## Rattus norvegicus Tasor, Transcription activation suppressor

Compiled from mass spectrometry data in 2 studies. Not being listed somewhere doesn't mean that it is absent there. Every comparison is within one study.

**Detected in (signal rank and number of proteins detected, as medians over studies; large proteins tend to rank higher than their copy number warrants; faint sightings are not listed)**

  heart primordium: no. 3000 of 7200 (1 study)
  primitive heart tube: no. 4100 of 7100 (1 study)
  INS-1E cells: no. 5500 of 10000 (1 study)

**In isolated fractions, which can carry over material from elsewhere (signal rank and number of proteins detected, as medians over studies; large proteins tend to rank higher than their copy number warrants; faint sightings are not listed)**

  INS-1E cells, nucleus: no. 1400 of 9300 (1 study)

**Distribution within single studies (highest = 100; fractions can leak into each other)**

  fractions of INS-1E cells: nucleus 100, whole 7, membranes 6, cytoplasm 3

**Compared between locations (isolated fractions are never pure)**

  cytoplasm vs total lysate, in Rattus norvegicus INS-1E cells: 3.6-fold lower (n=3)
  nucleus vs total lysate, in Rattus norvegicus INS-1E cells: 13-fold higher (n=3)